# Heat shock factor protein 2 (HSF2), Homo sapiens

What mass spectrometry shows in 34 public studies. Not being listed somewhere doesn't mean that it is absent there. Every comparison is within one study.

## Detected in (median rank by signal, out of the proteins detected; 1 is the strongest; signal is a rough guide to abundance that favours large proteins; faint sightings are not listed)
HEK293T cells [rank 4000 of 7600 (3 studies, 3600 to 6900)]
MAST109 cells [rank 4500 of 8700 (1 study)]
SK-MEL-2 cells [rank 4000 of 6600 (1 study)]
Flp-In T-REx 293 cells [rank 4600 of 8300 (1 study)]
MD55A3 cells [rank 4500 of 7700 (1 study)]
Mast97 cells [rank 5000 of 8700 (1 study)]
SEM cells [rank 5200 of 8100 (1 study)]
KCNR cells [rank 5500 of 8700 (1 study)]
SH-SY5Y cells [rank 6000 of 9000 (2 studies, 5500 to 6500)]
HCT116 cells [rank 7200 of 11000 (1 study)]
SK-MEL-28 cells [rank 7300 of 11000 (1 study)]

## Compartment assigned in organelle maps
nucleus [NCI-H1568 cells, NCI-H2009 cells, HEK293 cells]
nucleosol [HCC827 cells, MCF7 cells, NCI-H322 cells]

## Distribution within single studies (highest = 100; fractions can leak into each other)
pleura cancer cell lines 100, endometrium cancer cell lines 81, haematopoietic and lymphoid cancer cell lines 77, autonomic ganglia cancer cell lines 67, down to thyroid cancer cells 13
CAL-51 cells 100, HCC1143 cells 88, MCF7 cells 72, HCC38 cells 68, down to T47D cells 39

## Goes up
EBV infection (2 days) vs uninfected, in primary B cells isolated from human peripheral blood and cultured: 1.3x (n=3)
MLN4924 (2 µM, 24 h) vs DMSO, in human HEK293T cells: 4.1x (n=3)
MG132 vs DMSO in complete medium, in human HEK293T cells: 4.9x (n=4)
MG132 vs DMSO in cysteine-free medium, in human HEK293T cells: 1.7x (n=4)
8 uM Bortezomib (4 h) vs untreated, proliferative cells, in human IMR90 lung fibroblasts: 2.8x (n=4)
8 uM Bortezomib (4 h) vs untreated, senescent cells, in human IMR90 lung fibroblasts: 2.2x (n=4)
100 nM carfilzomib (4 h) vs DMSO, in human OPM2 multiple myeloma cells: 1.5x (n=3)
3 nM carfilzomib (16 h) vs DMSO, in human OPM2 multiple myeloma cells: 2.8x (n=3)

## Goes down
Torin vs DMSO, in cultured human cells (FamC set): 1.4x (n=4)
auxin-induced UPF1 depletion (24 h) vs DMSO, in human HCT116 cells with auxin-inducible degron-tagged UPF1: 2.5x (n=4)
MFN2 knockout vs wild type, in human HEK293 cells: 1.7x (n=5)
doxycycline-induced SPG7 E409Q vs uninduced (DMSO), in human HEK cells with inducible His-tagged SPG7: 1.9x (n=5)
PHD2 and GSTP1 double knockout vs control, in human HT29 colorectal cancer cells: 1.5x (n=3)
long-term estrogen-deprived (LTED) cells in their own estrogen-free medium vs parental cells in normal medium, in human MCF7 breast cancer cells: 1.7x (n=3)
palbociclib (24 h) vs DMSO, in human MM.1S multiple myeloma cells: 1.8x (n=2)
YKL-06-102 (24 h) vs DMSO, in human MM.1S multiple myeloma cells: 1.8x (n=2)
IFN-γ (24 h) vs no IFN-γ, both with PTP4A1 siRNA, in human NCI-H1944 lung adenocarcinoma cells: 1.5x (n=3)
doxycycline-induced CDS2 knockout vs DMSO vehicle, in human OMM2.5 uveal melanoma cells expressing Cas9 with a doxycycline-inducible CDS2 sgRNA: 1.8x (n=3)
PRLX-93936 (500 nM, 10 h) vs DMSO, in human PANC-1 pancreatic cancer cells: 1.5x (n=3)
differentiation for 10 days vs undifferentiated, wild type, in human SH-SY5Y neuroblastoma cells: 1.9x (n=3)
temozolomide for 6 days vs untreated, in human U251 glioblastoma cells under continuous temozolomide treatment: 2.2x (n=5)

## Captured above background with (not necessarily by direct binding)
RAF1 catalytic domain-TurboID vs GFP-TurboID, both serum starved for 20 h, in streptavidin pull-downs of biotinylated proteins from human cells with doxycycline-inducible TurboID fusions: 2.1x (n=3)
NRF2 E79Q miniTurbo pull-down vs NLS-miniTurbo control, in streptavidin pull-downs of biotinylated proteins from human HEK293T cells expressing miniTurbo fusions: quantified only in NRF2 E79Q (n=3)
MAFG miniTurbo pull-down (DMSO) vs NLS-miniTurbo control, in streptavidin pull-downs of biotinylated proteins from human HEK293T cells expressing miniTurbo fusions: 19x (n=2)
ZNF746 miniTurbo pull-down (DMSO) vs NLS-miniTurbo control, in streptavidin pull-downs of biotinylated proteins from human HEK293T cells expressing miniTurbo fusions: quantified only in ZNF746 DMSO (n=3)
BBS6-GFP pull-down vs GFP alone, in anti-GFP pull-downs from human HEK293T cells transfected with GFP constructs: quantified only in BBS6 bait (n=4)